Bacillus subtilis rbsR Ribose operon repressor [P36944]

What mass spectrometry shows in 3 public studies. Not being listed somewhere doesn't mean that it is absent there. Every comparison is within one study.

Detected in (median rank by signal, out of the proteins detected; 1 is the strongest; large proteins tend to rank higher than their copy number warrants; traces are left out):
cultured cells; rank 890 of 1600 (1 study)
pellicle biofilm; rank 1300 of 2500 (1 study)

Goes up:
rsbRA and rsbS stop codons with other stressosome component deletions vs wild type, untreated — Bacillus subtilis PY79 cells with stop codons in rsbRA and rsbS and deletion of other stressosome components vs Bacillus subtilis PY79 wild-type cells — 6.6× (n=3)
transition phase vs late exponential phase, ymcA deletion — Bacillus subtilis 168 cells grown in LB — 2.2× (n=4)
transition phase vs late exponential phase, (p)ppGpp0 mutant — Bacillus subtilis 168 cells grown in LB — 2.5× (n=4)

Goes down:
3% ethanol (60 min) vs untreated — Bacillus subtilis PY79 wild-type cells — quantified only in WT untreated (n=3)
3% ethanol (60 min) vs untreated, in rsbRA/rsbS stop-codon strain — Bacillus subtilis PY79 cells with stop codons in rsbRA and rsbS and deletion of other stressosome components — quantified only in Stop untreated (n=3)
stressosome component deletion vs wild type, untreated — Bacillus subtilis PY79 cells with clean deletion of rsbRA-rsbS and all other stressosome components vs Bacillus subtilis PY79 wild-type cells — 3.3× (n=3)